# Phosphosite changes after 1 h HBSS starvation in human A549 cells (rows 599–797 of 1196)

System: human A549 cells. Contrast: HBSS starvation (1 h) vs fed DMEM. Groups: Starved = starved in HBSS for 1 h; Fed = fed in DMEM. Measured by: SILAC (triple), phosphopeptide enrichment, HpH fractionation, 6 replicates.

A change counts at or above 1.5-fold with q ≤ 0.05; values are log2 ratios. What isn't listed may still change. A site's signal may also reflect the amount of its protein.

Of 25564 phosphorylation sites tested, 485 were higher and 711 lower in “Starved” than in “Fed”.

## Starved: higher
- Serine/threonine-protein kinase TAO1 (TAOK1 S9) [Q7L7X3]	+1.1, 6/6 agree
- Desmoplakin (DSP S2209) [P15924]	+1.1, 6/6 agree
- Protein PRRC2C (PRRC2C S636) [Q9Y520]	+1.1, 5/5 agree
- Protein PRRC2C (PRRC2C S633) [Q9Y520]	+1.1, 5/5 agree
- Transcription factor E2F8 (E2F8 S413) [A0AVK6]	+1.1, 6/6 agree
- Microtubule-associated protein RP/EB family member 1 (MAPRE1 S155) [Q15691]	+1.1, 6/6 agree
- Synaptopodin (SYNPO S263) [Q8N3V7]	+1.1, 6/6 agree
- Transketolase (TKT S104) [P29401]	+1.1, 5/5 agree
- Histone chaperone ASF1A (ASF1A S166) [Q9Y294]	+1.1, 6/6 agree
- Cysteine-rich protein 2-binding protein (KAT14 S285) [Q9H8E8]	+1.1, 5/5 agree
- Chromosome alignment-maintaining phosphoprotein 1 (CHAMP1 S472) [Q96JM3]	+1.1, 6/6 agree
- Ena/VASP-like protein (EVL S331) [Q9UI08]	+1.1, 6/6 agree
- Trifunctional purine biosynthetic protein adenosine-3 (GART S802) [P22102]	+1.1, 6/6 agree
- Testis-expressed protein 2 (TEX2 S196) [Q8IWB9]	+1.1, 6/6 agree
- NFATC2-interacting protein (NFATC2IP S168) [Q8NCF5]	+1.1, 5/5 agree
- Neuroblast differentiation-associated protein AHNAK (AHNAK S3326) [Q09666]	+1.1, 6/6 agree
- Copine-1 (CPNE1 S55) [Q99829]	+1.1, 5/5 agree
- Serine/threonine-protein kinase A-Raf (ARAF S269 and/or S274) [P10398]	+1.1, 4/4 agree
- Cohesin subunit SA-2 (STAG2 T1112) [Q8N3U4]	+1.1, 6/6 agree
- Catenin delta-1 (CTNND1 S861) [O60716]	+1.1, 6/6 agree
- Membrane-associated phosphatidylinositol transfer protein 2 (PITPNM2 S1277) [Q9BZ72]	+1.1, 5/5 agree
- Myb-binding protein 1A (MYBBP1A S1159) [Q9BQG0]	+1.1, 6/6 agree
- Ras GTPase-activating protein nGAP (RASAL2 S665) [Q9UJF2]	+1.1, 6/6 agree
- Ataxin-2-like protein (ATXN2L S335) [Q8WWM7]	+1.1, 6/6 agree
- Coiled-coil domain-containing protein 92 (CCDC92 S211) [Q53HC0]	+1.1, 6/6 agree
- CD44 antigen (CD44 S697) [P16070]	+1.1, 6/6 agree
- Protein AHNAK2 (AHNAK2 S332) [Q8IVF2]	+1.1, 6/6 agree
- Rho guanine nucleotide exchange factor 17 (ARHGEF17 S142) [Q96PE2]	+1.1, 5/5 agree
- Plasma membrane calcium-transporting ATPase 1 (ATP2B1 S17) [P20020]	+1.1, 6/6 agree
- Double-stranded RNA-specific adenosine deaminase (ADAR T601) [P55265]	+1.1, 6/6 agree
- Cleavage and polyadenylation specificity factor subunit 4 (CPSF4 S202) [O95639]	+1.1, 4/4 agree
- AP-4 complex subunit epsilon-1 (AP4E1 S700) [Q9UPM8]	+1.1, 5/5 agree
- Nuclear autoantigenic sperm protein (NASP T464) [P49321]	+1.1, 5/5 agree
- Protein AHNAK2 (AHNAK2 S798) [Q8IVF2]	+1.1, 5/5 agree
- mRNA-decapping enzyme 1B (DCP1B S275) [Q8IZD4]	+1.1, 6/6 agree
- Protein HEXIM1 (HEXIM1 S66) [O94992]	+1.1, 5/5 agree
- Protein phosphatase 1 regulatory subunit 7 (PPP1R7 S24) [Q15435]	+1.1, 6/6 agree
- Pre-mRNA-splicing factor CWC25 homolog (CWC25 S337) [Q9NXE8]	+1.1, 6/6 agree
- Histone acetyltransferase KAT6A (KAT6A S941) [Q92794]	+1.1, 6/6 agree
- Chromodomain-helicase-DNA-binding protein 4 (CHD4 T1549) [Q14839]	+1.1, 6/6 agree
- Intron Large complex component GCFC2 (GCFC2 T97) [P16383]	+1.1, 6/6 agree
- Serine/threonine-protein kinase TAO2 (TAOK2 S9) [Q9UL54]	+1.1, 6/6 agree
- Neuroblast differentiation-associated protein AHNAK (AHNAK S5857) [Q09666]	+1.1, 6/6 agree
- AN1-type zinc finger protein 3 (ZFAND3 S129) [Q9H8U3]	+1.1, 6/6 agree
- Inhibitor of Bruton tyrosine kinase (IBTK S990) [Q9P2D0]	+1.1, 5/5 agree
- E3 ubiquitin-protein ligase UBR5 (UBR5 S2011) [O95071]	+1.1, 6/6 agree
- MAX gene-associated protein (MGA S2127) [Q8IWI9]	+1.1, 6/6 agree
- mRNA (2'-O-methyladenosine-N(6)-)-methyltransferase (PCIF1 S144) [Q9H4Z3]	+1.0, 6/6 agree
- Sister chromatid cohesion protein PDS5 homolog B (PDS5B S1176) [Q9NTI5]	+1.0, 6/6 agree
- Receptor expression-enhancing protein 4 (REEP4 S194) [Q9H6H4]	+1.0, 6/6 agree
- E3 ubiquitin-protein ligase ZNRF2 (ZNRF2 S82) [Q8NHG8]	+1.0, 6/6 agree
- Denticleless protein homolog (DTL S425) [Q9NZJ0]	+1.0, 6/6 agree
- Protein FAM118A (FAM118A S311) [Q9NWS6]	+1.0, 5/5 agree
- Cell division cycle protein 23 homolog (CDC23 T562) [Q9UJX2]	+1.0, 6/6 agree
- WD repeat-containing protein 20 (WDR20 S483) [Q8TBZ3]	+1.0, 6/6 agree
- Serine/threonine-protein kinase WNK2 (WNK2 S1862) [Q9Y3S1]	+1.0, 5/5 agree
- Mitotic interactor and substrate of PLK1 (MISP S543) [Q8IVT2]	+1.0, 6/6 agree
- Double-stranded RNA-specific adenosine deaminase (ADAR S629) [P55265]	+1.0, 5/6 agree
- Cystine/glutamate transporter (SLC7A11 S26) [Q9UPY5]	+1.0, 6/6 agree
- Unconventional myosin-Ie (MYO1E S1005) [Q12965]	+1.0, 6/6 agree
- Nuclear speckle splicing regulatory protein 1 (NSRP1 S289) [Q9H0G5]	+1.0, 5/5 agree
- La-related protein 1 (LARP1 S847) [Q6PKG0]	+1.0, 6/6 agree
- Actin filament-associated protein 1-like 2 (AFAP1L2 S796) [Q8N4X5]	+1.0, 6/6 agree
- Zinc finger CCCH domain-containing protein 13 (ZC3H13 S1406) [Q5T200]	+1.0, 5/5 agree
- Cyclin-dependent kinase 17 (CDK17 S180) [Q00537]	+1.0, 6/6 agree
- Striatin-4 (STRN4 S206) [Q9NRL3]	+1.0, 6/6 agree
- NF-kappa-B-repressing factor (NKRF S618) [O15226]	+1.0, 5/5 agree
- Leucine-rich repeat serine/threonine-protein kinase 2 (LRRK2 S973) [Q5S007]	+1.0, 6/6 agree
- Transcriptional coactivator YAP1 (YAP1 T143) [P46937]	+1.0, 6/6 agree
- General transcription factor 3C polypeptide 1 (GTF3C1 S739) [Q12789]	+1.0, 6/6 agree
- Proline-rich AKT1 substrate 1 (AKT1S1 S88) [Q96B36]	+1.0, 6/6 agree
- Inositol hexakisphosphate and diphosphoinositol-pentakisphosphate kinase 2 (PPIP5K2 S1006) [O43314]	+1.0, 6/6 agree
- Eukaryotic elongation factor 2 kinase (EEF2K S445) [O00418]	+1.0, 6/6 agree
- Neuroblast differentiation-associated protein AHNAK (AHNAK S5400) [Q09666]	+1.0, 6/6 agree
- Leucine-rich repeat serine/threonine-protein kinase 2 (LRRK2 S935) [Q5S007]	+1.0, 5/5 agree
- Integrin beta-5 (ITGB5 S779) [P18084]	+1.0, 6/6 agree
- Centrosomal protein of 170 kDa (CEP170 S356) [Q5SW79]	+1.0, 6/6 agree
- Cadherin EGF LAG seven-pass G-type receptor 1 (CELSR1 S2737) [Q9NYQ6]	+1.0, 6/6 agree
- La-related protein 1 (LARP1 S596) [Q6PKG0]	+1.0, 6/6 agree
- Calmodulin-regulated spectrin-associated protein 2 (CAMSAP2 S1313) [Q08AD1]	+1.0, 6/6 agree
- CD2-associated protein (CD2AP S458) [Q9Y5K6]	+1.0, 6/6 agree
- Bromo adjacent homology domain-containing 1 protein (BAHD1 S180) [Q8TBE0]	+1.0, 6/6 agree
- RAB11-binding protein RELCH (RELCH S193) [Q9P260]	+1.0, 5/5 agree
- B-cell CLL/lymphoma 9-like protein (BCL9L S915) [Q86UU0]	+1.0, 6/6 agree
- Serine/threonine-protein kinase WNK1 (WNK1 S167) [Q9H4A3]	+1.0, 6/6 agree
- Ceramide transfer protein (CERT1 S377) [Q9Y5P4]	+1.0, 6/6 agree
- Zinc phosphodiesterase ELAC protein 2 (ELAC2 S205) [Q9BQ52]	+1.0, 5/5 agree
- Intraflagellar transport protein 43 homolog (IFT43 S78) [Q96FT9]	+1.0, 6/6 agree
- Cyclin-dependent kinase 17 (CDK17 S137) [Q00537]	+1.0, 6/6 agree
- Transcription intermediary factor 1-beta (TRIM28 S473) [Q13263]	+1.0, 6/6 agree
- Ras-related protein Rab-23 (RAB23 S200) [Q9ULC3]	+1.0, 6/6 agree
- tRNA-specific adenosine deaminase 1 (ADAT1 S227) [Q9BUB4]	+1.0, 5/5 agree
- Rho guanine nucleotide exchange factor 16 (ARHGEF16 S107) [Q5VV41]	+1.0, 6/6 agree
- PABIR family member 2 (PABIR2 S115) [Q7Z309]	+1.0, 6/6 agree
- Protein PRRC2C (PRRC2C S1246) [Q9Y520]	+0.9, 6/6 agree
- V-type immunoglobulin domain-containing suppressor of T-cell activation (VSIR S235) [Q9H7M9]	+0.9, 6/6 agree
- SERPINE1 mRNA-binding protein 1 (SERBP1 S243) [Q8NC51]	+0.9, 5/5 agree
- Ribosomal RNA processing protein 1 homolog B (RRP1B T728) [Q14684]	+0.9, 6/6 agree
- PPP2R1A-PPP2R2A-interacting phosphatase regulator 1 (PABIR1 S76) [Q96E09]	+0.9, 6/6 agree

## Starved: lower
- Nuclear envelope pore membrane protein POM 121 (POM121 S108) [Q96HA1]	-1.1, 6/6 agree
- WASH complex subunit 2C (WASHC2C S787) [Q9Y4E1]	-1.1, 4/4 agree
- Mitogen-activated protein kinase kinase kinase 20 (MAP3K20 S633) [Q9NYL2]	-1.1, 6/6 agree
- Inner nuclear membrane protein Man1 (LEMD3 S187) [Q9Y2U8]	-1.1, 6/6 agree
- Cell division control protein 6 homolog (CDC6 S45) [Q99741]	-1.1, 6/6 agree
- Serine/threonine-protein kinase PRP4 homolog (PRP4K S578) [Q13523]	-1.1, 6/6 agree
- Serine/threonine-protein kinase ULK2 (ULK2 S600) [Q8IYT8]	-1.1, 6/6 agree
- Kinesin-like protein KIF18B (KIF18B S639) [Q86Y91]	-1.1, 6/6 agree
- Tyrosine-protein kinase BAZ1B (BAZ1B S330) [Q9UIG0]	-1.1, 6/6 agree
- Septin-9 (SEPTIN9 T49) [Q9UHD8]	-1.1, 6/6 agree
- Proliferation marker protein Ki-67 (MKI67 S2793) [P46013]	-1.1, 6/6 agree
- Origin recognition complex subunit 1 (ORC1 S273) [Q13415]	-1.1, 6/6 agree
- Histone acetyltransferase KAT5 (KAT5 S90) [Q92993]	-1.1, 6/6 agree
- Transcriptional regulator ATRX (ATRX T591) [P46100]	-1.1, 5/5 agree
- Lamin-B1 (LMNB1 T20) [P20700]	-1.1, 6/6 agree
- Nuclear envelope pore membrane protein POM 121 (POM121 S80) [Q96HA1]	-1.1, 5/5 agree
- Myc proto-oncogene protein (MYC S363) [P01106]	-1.1, 5/5 agree
- Neuroblast differentiation-associated protein AHNAK (AHNAK S41) [Q09666]	-1.1, 6/6 agree
- Cellular tumor antigen p53 (TP53 S315) [P04637]	-1.1, 6/6 agree
- ATPase family AAA domain-containing protein 2 (ATAD2 S1302) [Q6PL18]	-1.1, 6/6 agree
- DNA topoisomerase 2-alpha (TOP2A S1449) [P11388]	-1.1, 6/6 agree
- Palmitoyltransferase ZDHHC5 (ZDHHC5 T574) [Q9C0B5]	-1.1, 5/5 agree
- SEC14-like protein 1 (SEC14L1 T234) [Q92503]	-1.1, 6/6 agree
- Surfeit locus protein 6 (SURF6 T229) [O75683]	-1.1, 6/6 agree
- Rab11 family-interacting protein 5 (RAB11FIP5 S494) [Q9BXF6]	-1.1, 5/5 agree
- PC4 and SFRS1-interacting protein (PSIP1 T141) [O75475]	-1.1, 6/6 agree
- LIM and SH3 domain protein 1 (LASP1 T68) [Q14847]	-1.1, 5/6 agree
- Condensin complex subunit 2 (NCAPH S432) [Q15003]	-1.1, 6/6 agree
- Cell division cycle-associated protein 2 (CDCA2 S120) [Q69YH5]	-1.1, 5/5 agree
- Nucleolar protein 56 (NOP56 S502) [O00567]	-1.1, 5/5 agree
- Nucleolar and coiled-body phosphoprotein 1 (NOLC1 S508) [Q14978]	-1.1, 6/6 agree
- N-alpha-acetyltransferase 30 (NAA30 S190) [Q147X3]	-1.1, 4/4 agree
- Ragulator complex protein LAMTOR1 (LAMTOR1 S42) [Q6IAA8]	-1.1, 6/6 agree
- Proliferation marker protein Ki-67 (MKI67 T1355) [P46013]	-1.1, 6/6 agree
- LIM domain only protein 7 (LMO7 S706) [Q8WWI1]	-1.1, 6/6 agree
- Zinc finger E-box-binding homeobox 1 (ZEB1 S646) [P37275]	-1.1, 6/6 agree
- Eukaryotic translation initiation factor 4 gamma 1 (EIF4G1 S1199) [Q04637]	-1.1, 5/5 agree
- Death-inducer obliterator 1 (DIDO1 S809) [Q9BTC0]	-1.1, 6/6 agree
- Ankyrin repeat and LEM domain-containing protein 2 (ANKLE2 S496) [Q86XL3]	-1.1, 6/6 agree
- Vesicle-associated membrane protein-associated protein B/C (VAPB T150) [O95292]	-1.1, 6/6 agree
- Cytokine-like nuclear factor N-PAC (GLYR1 S130) [Q49A26]	-1.1, 6/6 agree
- Mitochondrial fission factor (MFF T137) [Q9GZY8]	-1.1, 6/6 agree
- Inner centromere protein (INCENP T292) [Q9NQS7]	-1.1, 6/6 agree
- Bcl-2-associated transcription factor 1 (BCLAF1 S228) [Q9NYF8]	-1.1, 4/4 agree
- Endoplasmic reticulum junction formation protein lunapark (LNPK S227) [Q9C0E8]	-1.1, 5/5 agree
- Lethal(3)malignant brain tumor-like protein 3 (L3MBTL3 S678) [Q96JM7]	-1.1, 6/6 agree
- Jupiter microtubule associated homolog 1 (JPT1 T54) [Q9UK76]	-1.1, 6/6 agree
- Histone H1.4 (H1-4 T18) [P10412]	-1.1, 6/6 agree
- Transcription factor 7-like 2 (TCF7L2 S177) [Q9NQB0]	-1.1, 6/6 agree
- Proliferation marker protein Ki-67 (MKI67 S299) [P46013]	-1.1, 6/6 agree
- Protein Shroom2 (SHROOM2 S1337) [Q13796]	-1.1, 6/6 agree
- G2 and S phase-expressed protein 1 (GTSE1 S555) [Q9NYZ3]	-1.0, 4/4 agree
- Ankyrin repeat and KH domain-containing protein 1 (ANKHD1 S1670) [Q8IWZ3]	-1.0, 6/6 agree
- Serine/threonine-protein kinase 11-interacting protein (STK11IP S404) [Q8N1F8]	-1.0, 6/6 agree
- Splicing factor, suppressor of white-apricot homolog (SFSWAP S889) [Q12872]	-1.0, 6/6 agree
- Calcium load-activated calcium channel (TMCO1 S111) [Q9UM00]	-1.0, 6/6 agree
- Mitogen-activated protein kinase 7 (MAPK7 Y221) [Q13164]	-1.0, 5/5 agree
- Mitochondrial antiviral-signaling protein (MAVS S407) [Q7Z434]	-1.0, 4/4 agree
- Rho GTPase-activating protein 11A (ARHGAP11A T508) [Q6P4F7]	-1.0, 6/6 agree
- Chromatin assembly factor 1 subunit A (CHAF1A T259) [Q13111]	-1.0, 6/6 agree
- USP6 N-terminal-like protein (USP6NL S659) [Q92738]	-1.0, 5/5 agree
- Eukaryotic translation initiation factor 3 subunit A (EIF3A S882) [Q14152]	-1.0, 6/6 agree
- Mesoderm induction early response protein 2 (MIER2 S181) [Q8N344]	-1.0, 6/6 agree
- Serine/threonine-protein kinase ULK1 (ULK1 S758) [O75385]	-1.0, 6/6 agree
- Serine/threonine-protein kinase mTOR (MTOR T2474) [P42345]	-1.0, 6/6 agree
- Reticulophagy regulator 2 (RETREG2 S379) [Q8NC44]	-1.0, 5/5 agree
- Disks large-associated protein 5 (DLGAP5 S777) [Q15398]	-1.0, 6/6 agree
- Eukaryotic translation initiation factor 5B (EIF5B S295) [O60841]	-1.0, 5/5 agree
- Protein PRRC2A (PRRC2A T1353) [P48634]	-1.0, 5/5 agree
- Proliferation marker protein Ki-67 (MKI67 T1167) [P46013]	-1.0, 6/6 agree
- Serine/arginine repetitive matrix protein 2 (SRRM2 S424) [Q9UQ35]	-1.0, 6/6 agree
- Lamin-B1 (LMNB1 T5) [P20700]	-1.0, 6/6 agree
- Zinc finger CCCH-type antiviral protein 1 (ZC3HAV1 T393) [Q7Z2W4]	-1.0, 6/6 agree
- Histone RNA hairpin-binding protein (SLBP T62) [Q14493]	-1.0, 4/4 agree
- Mitotic interactor and substrate of PLK1 (MISP T164) [Q8IVT2]	-1.0, 6/6 agree
- Proliferation marker protein Ki-67 (MKI67 T1849) [P46013]	-1.0, 5/5 agree
- Charged multivesicular body protein 2b (CHMP2B S187) [Q9UQN3]	-1.0, 5/5 agree
- Proliferation marker protein Ki-67 (MKI67 T2085) [P46013]	-1.0, 6/6 agree
- Transcription factor JunB (JUNB S259) [P17275]	-1.0, 6/6 agree
- 40S small subunit processome assembly factor 1 (FSAF1 S279) [Q8NDD1]	-1.0, 6/6 agree
- Liprin-alpha-1 (PPFIA1 S763) [Q13136]	-1.0, 6/6 agree
- Deoxynucleotidyltransferase terminal-interacting protein 2 (DNTTIP2 S429) [Q5QJE6]	-1.0, 4/4 agree
- Eukaryotic translation initiation factor 5B (EIF5B S186) [O60841]	-1.0, 6/6 agree
- Spindle and centriole-associated protein 1 (SPICE1 S112) [Q8N0Z3]	-1.0, 4/4 agree
- Ensconsin (MAP7 S209) [Q14244]	-1.0, 6/6 agree
- Condensin complex subunit 2 (NCAPH S15) [Q15003]	-1.0, 6/6 agree
- Putative ribosomal protein eS10-like (RPS10P5 S157) [Q9NQ39]	-1.0, 6/6 agree
- Eukaryotic translation initiation factor 4 gamma 1 (EIF4G1 S204) [Q04637]	-1.0, 5/5 agree
- MAP7 domain-containing protein 2 (MAP7D2 S290) [Q96T17]	-1.0, 6/6 agree
- Kinesin-like protein KIF22 (KIF22 S412) [Q14807]	-1.0, 6/6 agree
- Mitotic checkpoint serine/threonine-protein kinase BUB1 (BUB1 S459) [O43683]	-1.0, 5/5 agree
- Zinc finger homeobox protein 4 (ZFHX4 S2349) [Q86UP3]	-1.0, 5/5 agree
- Zinc finger protein ubi-d4 (DPF2 T248) [Q92785]	-1.0, 6/6 agree
- Protein Wiz (WIZ T1337) [O95785]	-1.0, 6/6 agree
- Mitochondrial dynamics protein MIEF1 (MIEF1 S79) [Q9NQG6]	-1.0, 5/5 agree
- Nuclear factor 1 C-type (NFIC S343) [P08651]	-1.0, 6/6 agree
- Golgin subfamily A member 4 (GOLGA4 S92) [Q13439]	-1.0, 6/6 agree
- Signal-induced proliferation-associated 1-like protein 3 (SIPA1L3 S1144) [O60292]	-1.0, 4/4 agree
- TATA element modulatory factor (TMF1 S112) [P82094]	-1.0, 6/6 agree
- Eukaryotic translation initiation factor 3 subunit A (EIF3A S1188) [Q14152]	-1.0, 6/6 agree